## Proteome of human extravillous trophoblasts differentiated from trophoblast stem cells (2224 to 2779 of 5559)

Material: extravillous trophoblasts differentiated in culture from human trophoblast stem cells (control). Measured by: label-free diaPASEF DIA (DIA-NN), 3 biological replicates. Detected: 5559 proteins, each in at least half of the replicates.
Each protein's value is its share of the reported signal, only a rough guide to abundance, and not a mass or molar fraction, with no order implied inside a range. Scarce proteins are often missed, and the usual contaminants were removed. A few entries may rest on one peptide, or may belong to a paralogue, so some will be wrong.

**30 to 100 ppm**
AAAS, Aladin
AACS, Acetoacetyl-CoA synthetase
AAMP, Angio-associated migratory cell protein
AASS, Alpha-aminoadipic semialdehyde synthase, mitochondrial
ABCB6, ATP-binding cassette sub-family B member 6
ABHD12, Lysophosphatidylserine lipase ABHD12
ABR, Active breakpoint cluster region-related protein
ACIN1, Apoptotic chromatin condensation inducer in the nucleus
ACKR2, Atypical chemokine receptor 2
ACOX3, Peroxisomal acyl-coenzyme A oxidase 3
ACTR10, Actin-related protein 10
ADAM19, Disintegrin and metalloproteinase domain-containing protein 19
ADAMTS1, A disintegrin and metalloproteinase with thrombospondin motifs 1
ADAMTSL4, ADAMTS-like protein 4
ADGRE5, Adhesion G protein-coupled receptor E5
ADPGK, ADP-dependent glucokinase
ADRM1, Proteasomal ubiquitin receptor ADRM1
AFDN, Afadin
AGL, Glycogen debranching enzyme
AGPAT1, 1-acyl-sn-glycerol-3-phosphate acyltransferase alpha
AGPS, Alkyldihydroxyacetonephosphate synthase, peroxisomal
AGTRAP, Type-1 angiotensin II receptor-associated protein
AIP, AH receptor-interacting protein
AK4, Adenylate kinase 4, mitochondrial
AKAP12, A-kinase anchor protein 12
AKAP8, A-kinase anchor protein 8
AKT1/AKT2/AKT3, RAC-alpha serine/threonine-protein kinase
ALDH3A2, Aldehyde dehydrogenase family 3 member A2
ALG11, GDP-Man:Man(3)GlcNAc(2)-PP-Dol alpha-1,2-mannosyltransferase
ALG2, Alpha-1,3/1,6-mannosyltransferase ALG2
ALG6, Dolichyl pyrophosphate Man9GlcNAc2 alpha-1,3-glucosyltransferase
ALG8, Dolichyl pyrophosphate Glc1Man9GlcNAc2 alpha-1,3-glucosyltransferase
AMDHD2, N-acetylglucosamine-6-phosphate deacetylase
AMPD2, AMP deaminase 2
ANKRD17/ANKHD1, Ankyrin repeat domain-containing protein 17
ANXA8/ANXA8L1, Annexin A8
AP1G2, AP-1 complex subunit gamma-like 2
AP1S2/AP1S1, AP-1 complex subunit sigma-2
AP3S1, AP-3 complex subunit sigma-1
APLP2, Amyloid beta precursor like protein 2
APPL1, DCC-interacting protein 13-alpha
ARGLU1, Arginine and glutamate-rich protein 1
ARHGAP8, Rho GTPase-activating protein 8
ARHGEF2, Rho guanine nucleotide exchange factor 2
ARHGEF7, Rho guanine nucleotide exchange factor 7
ARL2, ADP-ribosylation factor-like protein 2
ARL5B/ARL5A, ADP-ribosylation factor-like protein 5B
ARMC1, Armadillo repeat-containing protein 1
ARMT1, Damage-control phosphatase ARMT1
ARPIN, Arpin
ASAP3, Arf-GAP with SH3 domain, ANK repeat and PH domain-containing protein 3
ASCC3, Activating signal cointegrator 1 complex subunit 3
ASMTL, Probable bifunctional dTTP/UTP pyrophosphatase/methyltransferase protein
ASPSCR1, Tether containing UBX domain for GLUT4
ATG4B, Cysteine protease ATG4B
ATL3, Atlastin-3
ATOX1, Copper transport protein ATOX1
ATP13A1, Endoplasmic reticulum transmembrane helix translocase
ATP5PF, ATP synthase peripheral stalk subunit F6, mitochondrial
ATP6AP2, Renin receptor
ATXN10, Ataxin-10
ATXN2, Ataxin-2
B3GAT3, Galactosylgalactosylxylosylprotein 3-beta-glucuronosyltransferase 3
BABAM1, BRISC and BRCA1-A complex member 1
BAD, Bcl2-associated agonist of cell death
BAG3, BAG family molecular chaperone regulator 3
BCCIP, BRCA2 and CDKN1A-interacting protein
BCL2L1, Bcl-2-like protein 1
BCL2L13, Bcl-2-like protein 13
BLMH, Bleomycin hydrolase
BPNT2, Golgi-resident adenosine 3',5'-bisphosphate 3'-phosphatase
BRCC3, Lys-63-specific deubiquitinase BRCC36
BRIX1, Ribosome biogenesis protein BRX1 homolog
BTF3, Transcription factor BTF3
C11orf68, UPF0696 protein C11orf68
C2orf72, Uncharacterized protein C2orf72
CAMK2D, Calcium/calmodulin-dependent protein kinase type II subunit delta
CAMK2G, Calcium/calmodulin-dependent protein kinase type II subunit gamma
CANT1, Soluble calcium-activated nucleotidase 1
CAPS, Calcyphosin
CBFB, Core-binding factor subunit beta
CBS, Cystathionine beta-synthase
CBX1, Chromobox protein homolog 1
CC2D1A, Coiled-coil and C2 domain-containing protein 1A
CCDC9, Coiled-coil domain-containing protein 9
CCNE1, G1/S-specific cyclin-E1
CCS, Copper chaperone for superoxide dismutase
CD274, Programmed cell death 1 ligand 1
CDK11B/CDK11A, Cyclin-dependent kinase 11B
CEMIP2, Cell surface hyaluronidase CEMIP2
CEP85, Centrosomal protein of 85 kDa
CERS5, Ceramide synthase 5
CFAP20, Cilia- and flagella-associated protein 20
CHCHD2, Coiled-coil-helix-coiled-coil-helix domain-containing protein 2
CHERP, Calcium homeostasis endoplasmic reticulum protein
CHMP2B, Charged multivesicular body protein 2b
CHMP6, Charged multivesicular body protein 6
CIAO2B, Cytosolic iron-sulfur assembly component 2B
CIRBP, Cold-inducible RNA-binding protein
CISD2, CDGSH iron-sulfur domain-containing protein 2
CLNS1A, Methylosome subunit pICln
CLPX, ATP-dependent clpX-like chaperone, mitochondrial
CLUH, Clustered mitochondria protein homolog
CMTR1, Cap-specific mRNA (nucleoside-2'-O-)-methyltransferase 1
COASY, Bifunctional coenzyme A synthase
COPS5, COP9 signalosome complex subunit 5
COPS7B, COP9 signalosome complex subunit 7b
CORO7, Coronin-7
CPM, Carboxypeptidase M
CPSF2, Cleavage and polyadenylation specificity factor subunit 2
CPSF3, Cleavage and polyadenylation specificity factor subunit 3
CPT2, Carnitine O-palmitoyltransferase 2, mitochondrial
CREB1/ATF1, Cyclic AMP-responsive element-binding protein 1
CROCC, Rootletin
CRYBG1, Beta/gamma crystallin domain-containing protein 1
CSK, Tyrosine-protein kinase CSK
CST3, Cystatin-C
CSTF3, Cleavage stimulation factor subunit 3
CTBP1, C-terminal-binding protein 1
CTNNBL1, Beta-catenin-like protein 1
CUL5, Cullin-5
CYB5B, Cytochrome b5 type B
CYBC1, Cytochrome b-245 chaperone 1
CYP51A1, Lanosterol 14-alpha demethylase
DAP3, Small ribosomal subunit protein mS29
DBN1, Drebrin
DCPS, m7GpppX diphosphatase
DDAH2, Putative hydrolase DDAH2
DDI2, Protein DDI1 homolog 2
DDX47, Probable ATP-dependent RNA helicase DDX47
DGKA, Diacylglycerol kinase alpha
DHRS1, Dehydrogenase/reductase SDR family member 1
DHRS7B, Dehydrogenase/reductase SDR family member 7B
DHX29, ATP-dependent RNA helicase DHX29
DLG1, Disks large homolog 1
DLGAP4, Disks large-associated protein 4
DNAJC10, DnaJ homolog subfamily C member 10
DNAJC13, DnaJ homolog subfamily C member 13
DNAJC2, DnaJ homolog subfamily C member 2
DNAJC5, DnaJ homolog subfamily C member 5
DOCK11/DOCK10/DOCK9, Dedicator of cytokinesis protein 11
DOCK7, Dedicator of cytokinesis protein 7
DPAGT1, UDP-N-acetylglucosamine--dolichyl-phosphate N-acetylglucosaminephosphotransferase
DPP9, Dipeptidyl peptidase 9
DPYSL2, Dihydropyrimidinase-related protein 2
DRAP1, Dr1-associated corepressor
DUT, Deoxyuridine 5'-triphosphate nucleotidohydrolase, mitochondrial
ECE1, Endothelin-converting enzyme 1
ECHDC1, Ethylmalonyl-CoA decarboxylase
ECHDC3, Enoyl-CoA hydratase domain-containing protein 3, mitochondrial
EIF2B1, Translation initiation factor eIF2B subunit alpha
EIF2B3, Translation initiation factor eIF2B subunit gamma
EIF2B4, Translation initiation factor eIF2B subunit delta
ELMO1, Engulfment and cell motility protein 1
ELMOD2, ELMO domain-containing protein 2
ELOVL1, Very long chain fatty acid elongase 1
ELP2, Elongator complex protein 2
EMC10, ER membrane protein complex subunit 10
EMC3, ER membrane protein complex subunit 3
EMC6, ER membrane protein complex subunit 6
EPB41L2/EPB41L1/EPB41L3, Band 4.1-like protein 2
EPN1, Epsin-1
EPS15, Epidermal growth factor receptor substrate 15
ESRP2, Epithelial splicing regulatory protein 2
EXOC1, Exocyst complex component 1
EXOC2, Exocyst complex component 2
EXOC3, Exocyst complex component 3
EXOC5, Exocyst complex component 5
EXOSC4, Exosome complex component RRP41
FAF2, FAS-associated factor 2
FAH, Fumarylacetoacetase
FAHD1, Oxaloacetate tautomerase FAHD1, mitochondrial
FAM107B, Protein FAM107B
FAM114A1, Protein NOXP20
FAM114A2, Protein FAM114A2
FBXL18, F-box/LRR-repeat protein 18
FCHO2, F-BAR domain only protein 2
FHIP2A, FHF complex subunit HOOK interacting protein 2A
FIP1L1, Pre-mRNA 3'-end-processing factor FIP1
FIS1, Mitochondrial fission 1 protein
FKBP8, Peptidyl-prolyl cis-trans isomerase FKBP8
FMNL2, Formin-like protein 2
FN1, Fibronectin
FN3KRP, Ketosamine-3-kinase
FNBP1L, Formin-binding protein 1-like
FNDC3A, Fibronectin type-III domain-containing protein 3A
FNDC3B, Fibronectin type III domain-containing protein 3B
GABARAP, Gamma-aminobutyric acid receptor-associated protein
GALK1, Galactokinase
GALK2, N-acetylgalactosamine kinase
GALNT1, Polypeptide N-acetylgalactosaminyltransferase 1
GCA, Grancalcin
GCLM, Glutamate--cysteine ligase regulatory subunit
GGA3/GGA2/GGA1, ADP-ribosylation factor-binding protein GGA3
GGCT, Gamma-glutamylcyclotransferase
GGPS1, Geranylgeranyl pyrophosphate synthase
GIGYF2, GRB10-interacting GYF protein 2
GIPC1, PDZ domain-containing protein GIPC1
GNA13, Guanine nucleotide-binding protein subunit alpha-13
GNAQ, Guanine nucleotide-binding protein G(q) subunit alpha
GNPNAT1, Glucosamine 6-phosphate N-acetyltransferase
GOLGA4, Golgin subfamily A member 4
GOLGA5, Golgin subfamily A member 5
GOLGA7, Golgin subfamily A member 7
GOLM2, Protein GOLM2
GOSR1, Golgi SNAP receptor complex member 1
GPAA1, GPI-anchor transamidase component GPAA1
GSKIP, GSK3B-interacting protein
GSTA4, Glutathione S-transferase A4
GSTZ1, Maleylacetoacetate isomerase
GUK1, Guanylate kinase
H1-10, Histone H1.10
H2AC11/H2AC7/H2AC20/…, Histone H2A type 1
HCCS, Holocytochrome c-type synthase
HERC4, Probable E3 ubiquitin-protein ligase HERC4
HIBCH, 3-hydroxyisobutyryl-CoA hydrolase, mitochondrial
HMGCS2/HMGCS1, Hydroxymethylglutaryl-CoA synthase, mitochondrial
HPGD, 15-hydroxyprostaglandin dehydrogenase [NAD(+)]
HSP90AA4P, Putative heat shock protein HSP 90-alpha A4
HSPA14, Heat shock 70 kDa protein 14
IGBP1, Immunoglobulin-binding protein 1
IGSF3, Immunoglobulin superfamily member 3
IGSF8, Immunoglobulin superfamily member 8
ILKAP, Integrin-linked kinase-associated serine/threonine phosphatase 2C
ILVBL, 2-hydroxyacyl-CoA lyase 2
IRF3, Interferon regulatory factor 3
ISM2, Isthmin-2
ITPA, Inosine triphosphate pyrophosphatase
JAGN1, Protein jagunal homolog 1
KIAA1217, Sickle tail protein homolog
KIAA2013, Uncharacterized protein KIAA2013
KRAS, GTPase KRas
KRTCAP2, Dolichyl-diphosphooligosaccharide--protein glycosyltransferase subunit KCP2
LAD1, Ladinin-1
LARP1, La-related protein 1
LARP4B, La-related protein 4B
LAS1L, Ribosomal biogenesis protein LAS1L
LCMT1, Leucine carboxyl methyltransferase 1
LDLR, Low-density lipoprotein receptor
LGALS3BP, Galectin-3-binding protein
LHPP, Phospholysine phosphohistidine inorganic pyrophosphate phosphatase
LIMS1/LIMS2, LIM and senescent cell antigen-like-containing domain protein 1
LNPK, Endoplasmic reticulum junction formation protein lunapark
LRBA, Lipopolysaccharide-responsive and beige-like anchor protein
LYPLAL1, Lysophospholipase-like protein 1
LZIC, Protein LZIC
MAD2L1, Mitotic spindle assembly checkpoint protein MAD2A
MAN2B1, Lysosomal alpha-mannosidase
MAP1S, Microtubule-associated protein 1S
MAP3K4, Mitogen-activated protein kinase kinase kinase 4
MAPK14, Mitogen-activated protein kinase 14
MAPK9, Mitogen-activated protein kinase 9
MARK3/MARK2/MARK4/…, MAP/microtubule affinity-regulating kinase 3
MBNL3, Muscleblind-like protein 3
ME1, NADP-dependent malic enzyme
MEAK7, MTOR-associated protein MEAK7
MFGE8, Lactadherin
MFN2, Mitofusin-2
MGST2, Microsomal glutathione S-transferase 2
MICALL2, MICAL-like protein 2
MIX23, Protein MIX23
MMS19, MMS19 nucleotide excision repair protein homolog
MOB1B/MOB1A, MOB kinase activator 1B
MPRIP, Myosin phosphatase Rho-interacting protein
MRPL1, Large ribosomal subunit protein uL1m
MRPL11, Large ribosomal subunit protein uL11m
MRPL18, Large ribosomal subunit protein uL18m
MRPL19, Large ribosomal subunit protein bL19m
MRPL22, Large ribosomal subunit protein uL22m
MRPL23, Large ribosomal subunit protein uL23m
MRPL27, Large ribosomal subunit protein bL27m
MRPL3, Large ribosomal subunit protein uL3m
MRPL37, Large ribosomal subunit protein mL37
MRPL41, Large ribosomal subunit protein mL41
MRPL46, Large ribosomal subunit protein mL46
MRPL47, Large ribosomal subunit protein uL29m
MRPL50, Large ribosomal subunit protein mL50
MRPL54, Large ribosomal subunit protein mL54
MRPL9, Large ribosomal subunit protein bL9m
MRPS10, Small ribosomal subunit protein uS10m
MRPS15, Small ribosomal subunit protein uS15m
MRPS18B, Small ribosomal subunit protein mS40
MRPS33, Small ribosomal subunit protein mS33
MRPS6, Small ribosomal subunit protein bS6m
MRPS7, Small ribosomal subunit protein uS7m
MSH2, DNA mismatch repair protein Msh2
MSMO1, Methylsterol monooxygenase 1
MT-CYB, Cytochrome b
MT-ND3, NADH-ubiquinone oxidoreductase chain 3
MT2A/MT1E/MT1G/…, Metallothionein-2
MTARC1, Mitochondrial amidoxime-reducing component 1
MTX1, Metaxin-1
MUC15, Mucin-15
MYG1, MYG1 exonuclease
MYO1D, Unconventional myosin-Id
MYO9A/MYO9B, Unconventional myosin-IXa
NAA16/NAA15, N-alpha-acetyltransferase 16, NatA auxiliary subunit
NAA20, N-alpha-acetyltransferase 20
NAA25, N-alpha-acetyltransferase 25, NatB auxiliary subunit
NARS2, Asparaginyl-tRNA synthetase
NCAPD2, Condensin complex subunit 1
NCBP2, Nuclear cap-binding protein subunit 2
NCEH1, Neutral cholesterol ester hydrolase 1
NDUFA12, NADH dehydrogenase [ubiquinone] 1 alpha subcomplex subunit 12
NDUFA3, NADH dehydrogenase [ubiquinone] 1 alpha subcomplex subunit 3
NDUFAB1, Acyl carrier protein, mitochondrial
NDUFAF2, NADH dehydrogenase [ubiquinone] 1 alpha subcomplex assembly factor 2
NDUFAF3, NADH dehydrogenase [ubiquinone] 1 alpha subcomplex assembly factor 3
NDUFAF4, NADH dehydrogenase [ubiquinone] 1 alpha subcomplex assembly factor 4
NDUFS3, NADH dehydrogenase [ubiquinone] iron-sulfur protein 3, mitochondrial
NECAP2, Adaptin ear-binding coat-associated protein 2
NEU1, Sialidase-1
NFU1, NFU1 iron-sulfur cluster scaffold homolog, mitochondrial
NFYC, Nuclear transcription factor Y subunit gamma
NIF3L1, NIF3-like protein 1
NIP7, 60S ribosome subunit biogenesis protein NIP7 homolog
NIPSNAP3A, Protein NipSnap homolog 3A
NKRF, NF-kappa-B-repressing factor
NOC2L, Nucleolar complex protein 2 homolog
NOP10, H/ACA ribonucleoprotein complex subunit 3
NOTUM, Palmitoleoyl-protein carboxylesterase NOTUM
NRBF2, Nuclear receptor-binding factor 2
NRBP1, Nuclear receptor-binding protein
NTMT1, N-terminal Xaa-Pro-Lys N-methyltransferase 1
NUCKS1, Nuclear ubiquitous casein and cyclin-dependent kinase substrate 1
NUFIP2, FMR1-interacting protein NUFIP2
NUMB, Protein numb homolog
NUP155, Nuclear pore complex protein Nup155
NUP58, Nucleoporin p58/p45
NUP88, Nuclear pore complex protein Nup88
OGT, UDP-N-acetylglucosamine--peptide N-acetylglucosaminyltransferase 110 kDa subunit
OPA1, Dynamin-like GTPase OPA1, mitochondrial
OSBPL2, Oxysterol-binding protein-related protein 2
OXA1L, Mitochondrial inner membrane protein OXA1L
P2RX4, P2X purinoceptor 4
PABPN1, Polyadenylate-binding protein 2
PALM2AKAP2, PALM2-AKAP2 fusion protein
PAM16, Mitochondrial import inner membrane translocase subunit TIM16
PARVB/PARVA, Beta-parvin
PAXX, Protein PAXX
PCCA, Propionyl-CoA carboxylase alpha chain, mitochondrial
PCCB, Propionyl-CoA carboxylase beta chain, mitochondrial
PCK2, Phosphoenolpyruvate carboxykinase [GTP], mitochondrial
PDE12, 2',5'-phosphodiesterase 12
PDHX, Pyruvate dehydrogenase protein X component, mitochondrial
PEG10, Retrotransposon-derived protein PEG10
PELO, Protein pelota homolog
PERP, p53 apoptosis effector related to PMP-22
PES1, Pescadillo homolog
PEX14, Peroxisomal membrane protein PEX14
PFDN5, Prefoldin subunit 5
PFKFB2/PFKFB1/PFKFB3/…, 6-phosphofructo-2-kinase/fructose-2,6-bisphosphatase 2
PHYKPL, 5-phosphohydroxy-L-lysine phospho-lyase
PI4KA, Phosphatidylinositol 4-kinase alpha
PIGS, GPI-anchor transamidase component PIGS
PIGT, GPI-anchor transamidase component PIGT
PIGU, GPI-anchor transamidase component PIGU
PIK3C2A, Phosphatidylinositol 4-phosphate 3-kinase C2 domain-containing subunit alpha
PIK3CB, Phosphatidylinositol 4,5-bisphosphate 3-kinase catalytic subunit beta isoform
PIK3R2/PIK3R1/PIK3R3, Phosphatidylinositol 3-kinase regulatory subunit beta
PIN4, Peptidyl-prolyl cis-trans isomerase NIMA-interacting 4
PIP4K2A, Phosphatidylinositol 5-phosphate 4-kinase type-2 alpha
PITRM1, Presequence protease, mitochondrial
PLCB3, 1-phosphatidylinositol 4,5-bisphosphate phosphodiesterase beta-3
PLEKHA6, Pleckstrin homology domain-containing family A member 6
PLXNB2, Plexin-B2
POFUT1, GDP-fucose protein O-fucosyltransferase 1
POGLUT2, Protein O-glucosyltransferase 2
POLDIP2, Polymerase delta-interacting protein 2
POLR1C, DNA-directed RNA polymerases I and III subunit RPAC1
POLR2B, DNA-directed RNA polymerase II subunit RPB2
POLR2E, DNA-directed RNA polymerases I, II, and III subunit RPABC1
POLR2H, DNA-directed RNA polymerases I, II, and III subunit RPABC3
PON2, Serum paraoxonase/arylesterase 2
PPFIBP1, Liprin-beta-1
PPIG, Peptidyl-prolyl cis-trans isomerase G
PPIP5K2, Inositol hexakisphosphate and diphosphoinositol-pentakisphosphate kinase 2
PPL, Periplakin
PPP2CA, Serine/threonine-protein phosphatase 2A catalytic subunit alpha isoform
PPP2R5C/PPP2R5D, Serine/threonine-protein phosphatase 2A 56 kDa regulatory subunit gamma isoform
PPP3R1, Calcineurin subunit B type 1
PPP4R1, Serine/threonine-protein phosphatase 4 regulatory subunit 1
PPP4R3A, Serine/threonine-protein phosphatase 4 regulatory subunit 3A
PPP6R3, Serine/threonine-protein phosphatase 6 regulatory subunit 3
PPWD1, Peptidylprolyl isomerase domain and WD repeat-containing protein 1
PQBP1, Polyglutamine-binding protein 1
PRKAA1, 5'-AMP-activated protein kinase catalytic subunit alpha-1
PRKRA, Interferon-inducible double-stranded RNA-dependent protein kinase activator A
PRPF4, U4/U6 small nuclear ribonucleoprotein Prp4
PRRC2C, Protein PRRC2C
PRXL2A, Peroxiredoxin-like 2A
PSG3/PSG8, Pregnancy-specific beta-1-glycoprotein 3
PSG4, Pregnancy-specific beta-1-glycoprotein 4
PSG9/PSG6/PSG5/…, Pregnancy-specific beta-1-glycoprotein 9
PSME4, Proteasome activator complex subunit 4
PSMG1, Proteasome assembly chaperone 1
PTP4A1, Protein tyrosine phosphatase type IVA 1
PTPN2, Tyrosine-protein phosphatase non-receptor type 2
PTPN23, Tyrosine-protein phosphatase non-receptor type 23
PTPRM, Receptor-type tyrosine-protein phosphatase mu
PUDP, Pseudouridine-5'-phosphatase
PURA, Transcriptional activator protein Pur-alpha
PUS1, Pseudouridylate synthase 1 homolog
PYCR2, Pyrroline-5-carboxylate reductase 2
QRICH1, Transcriptional regulator QRICH1
QSOX1, Sulfhydryl oxidase 1
RAB11FIP1, Rab11 family-interacting protein 1
RAB3GAP2, Rab3 GTPase-activating protein non-catalytic subunit
RAB8B, Ras-related protein Rab-8B
RABAC1, Prenylated Rab acceptor protein 1
RAE1, mRNA export factor RAE1
RAF1/ARAF/BRAF, RAF proto-oncogene serine/threonine-protein kinase
RALY, RNA-binding protein Raly
RANBP3, Ran-binding protein 3
RAP1A, Ras-related protein Rap-1A
RAP2C, Ras-related protein Rap-2c
RBM17, Splicing factor 45
RBMX/RBMXL1, RNA-binding motif protein, X chromosome
RCN2, Reticulocalbin-2
REEP6, Receptor expression-enhancing protein 6
RELA, Transcription factor p65
RFC2, Replication factor C subunit 2
RFC5, Replication factor C subunit 5
RMDN1, Regulator of microtubule dynamics protein 1
RMND1, Required for meiotic nuclear division protein 1 homolog
RNF7, RING-box protein 2
RO60, RNA-binding protein RO60
RPE/RPEL1, Ribulose-phosphate 3-epimerase
RPS6KA3/RPS6KA2/RPS6KA1, Ribosomal protein S6 kinase alpha-3
RPS6KA4, Ribosomal protein S6 kinase alpha-4
RRAGB/RRAGA, Ras-related GTP-binding protein B
RRAGC/RRAGD, Ras-related GTP-binding protein C
RRM1, Ribonucleoside-diphosphate reductase large subunit
RTCA, RNA 3'-terminal phosphate cyclase
RTF1, RNA polymerase-associated protein RTF1 homolog
S100A16, Protein S100-A16
SAFB, Scaffold attachment factor B1
SAFB2/SAFB, Scaffold attachment factor B2
SARS2, Serine--tRNA ligase, mitochondrial
SCAMP3, Secretory carrier-associated membrane protein 3
SCYL1, N-terminal kinase-like protein
SDF2, Stromal cell-derived factor 2
SEC16A, Protein transport protein Sec16A
SEL1L, Protein sel-1 homolog 1
SELENOF, Selenoprotein F
SELENOS, Selenoprotein S
SEMA4B, Semaphorin-4B
SETD3, Actin-histidine N-methyltransferase
SETD7, Histone-lysine N-methyltransferase SETD7
SH3BP4, SH3 domain-binding protein 4
SH3KBP1, SH3 domain-containing kinase-binding protein 1
SH3PXD2B, SH3 and PX domain-containing protein 2B
SHC1, SHC-transforming protein 1
SHMT1, Serine hydroxymethyltransferase, cytosolic
SIDT2, SID1 transmembrane family member 2
SIL1, Nucleotide exchange factor SIL1
SKIC2, Superkiller complex protein 2
SKIC3, Superkiller complex protein 3
SLC12A4, Solute carrier family 12 member 4
SLC12A6/SLC12A4, Solute carrier family 12 member 6
SLC1A3, Excitatory amino acid transporter 1
SLC20A2, Sodium-dependent phosphate transporter 2
SLC25A22, Mitochondrial glutamate carrier 1
SLC33A1, Acetyl-coenzyme A transporter 1
SLC35F6, Solute carrier family 35 member F6
SLC38A1, Sodium-coupled neutral amino acid symporter 1
SMARCA2/SMARCA4, SWI/SNF-related matrix-associated actin-dependent regulator of chromatin subfamily A member 2
SMARCA5/SMARCA1, SWI/SNF-related matrix-associated actin-dependent regulator of chromatin subfamily A member 5
SMARCC1, SWI/SNF complex subunit SMARCC1
SMARCD2, SWI/SNF-related matrix-associated actin-dependent regulator of chromatin subfamily D member 2
SMC1A, Structural maintenance of chromosomes protein 1A
SMC3, Structural maintenance of chromosomes protein 3
SMCHD1, Structural maintenance of chromosomes flexible hinge domain-containing protein 1
SMPD4, Sphingomyelin phosphodiesterase 4
SNRNP40, U5 small nuclear ribonucleoprotein 40 kDa protein
SNTB2, Beta-2-syntrophin
SNX9, Sorting nexin-9
SORD, Sorbitol dehydrogenase
SPRYD7, SPRY domain-containing protein 7
SRP19, Signal recognition particle 19 kDa protein
SSRP1, FACT complex subunit SSRP1
STRIP1/STRIP2, Striatin-interacting protein 1
STRN3, Striatin-3
STXBP1, Syntaxin-binding protein 1
STXBP3, Syntaxin-binding protein 3
SUMF1, Formylglycine-generating enzyme
SUPT5H, Transcription elongation factor SPT5
TACC1/TACC2, Transforming acidic coiled-coil-containing protein 1
TAP1, Antigen peptide transporter 1
TAX1BP3, Tax1-binding protein 3
TBCE, Tubulin-specific chaperone E
TCOF1, Treacle protein
TDRP, Testis development-related protein
TEAD3, Transcriptional enhancer factor TEF-5
TEX10, Testis-expressed protein 10
TEX264, Testis-expressed protein 264
TGFBR3, Transforming growth factor beta receptor type 3
TGOLN2, Trans-Golgi network integral membrane protein 2
TJP1, Tight junction protein 1
TMED1, Transmembrane emp24 domain-containing protein 1
TMEM11, Transmembrane protein 11, mitochondrial
TMEM126A, Transmembrane protein 126A
TMEM147, BOS complex subunit TMEM147
TMEM30A, Cell cycle control protein 50A
TMEM30B/TMEM30A, Cell cycle control protein 50B
TMX3, Protein disulfide-isomerase TMX3
TNFAIP2, Tumor necrosis factor alpha-induced protein 2
TNFRSF1B, Tumor necrosis factor receptor superfamily member 1B
TNIP2, TNFAIP3-interacting protein 2
TNS2/TNS3/TNS1, Tensin-2
TNS3, Tensin-3
TP53I11, Tumor protein p53-inducible protein 11
TPBG, Trophoblast glycoprotein
TPD52L1, Tumor protein D53
TRA2B, Transformer-2 protein homolog beta
TRABD, TraB domain-containing protein
TRAPPC1, Trafficking protein particle complex subunit 1
TRAPPC4, Trafficking protein particle complex subunit 4
TRIM29, Tripartite motif-containing protein 29
TRIM33, E3 ubiquitin-protein ligase TRIM33
TRIP6, Thyroid receptor-interacting protein 6
TSFM, Elongation factor Ts, mitochondrial
TSN, Translin
TUFT1, Tuftelin
TWF2, Twinfilin-2
TXLNA, Alpha-taxilin
TXNDC12, Thioredoxin domain-containing protein 12
UBAP2L, Ubiquitin-associated protein 2-like
UBE2D1/UBE2D4, Ubiquitin-conjugating enzyme E2 D1
UBE2O, (E3-independent) E2 ubiquitin-conjugating enzyme
UBE3A, Ubiquitin-protein ligase E3A
UBL4A, Ubiquitin-like protein 4A
UBLCP1, Ubiquitin-like domain-containing CTD phosphatase 1
UROD, Uroporphyrinogen decarboxylase
USP11/USP4/USP15, Ubiquitin carboxyl-terminal hydrolase 11
USP39, Ubiquitin carboxyl-terminal hydrolase 39
VMA21, Vacuolar ATPase assembly integral membrane protein VMA21
VPS36, Vacuolar protein-sorting-associated protein 36
VPS45, Vacuolar protein sorting-associated protein 45
VPS4A, Vacuolar protein sorting-associated protein 4A
VSIR, V-type immunoglobulin domain-containing suppressor of T-cell activation
WARS1, Tryptophan--tRNA ligase, cytoplasmic
WASF2, Actin-binding protein WASF2
WBP11, WW domain-binding protein 11
WDFY1, WD repeat and FYVE domain-containing protein 1
WDR26, WD repeat-containing protein 26
WDR43, WD repeat-containing protein 43
WIPI1, WD repeat domain phosphoinositide-interacting protein 1
XPO4, Exportin-4
XPO5, Exportin-5
XRN2, 5'-3' exoribonuclease 2
YIF1A, Protein YIF1A
YIF1B, Protein YIF1B
ZC3H15, Zinc finger CCCH domain-containing protein 15
ZC3HAV1, Zinc finger CCCH-type antiviral protein 1
ZNF195/ZNF445/ZNF141/…, Zinc finger protein 195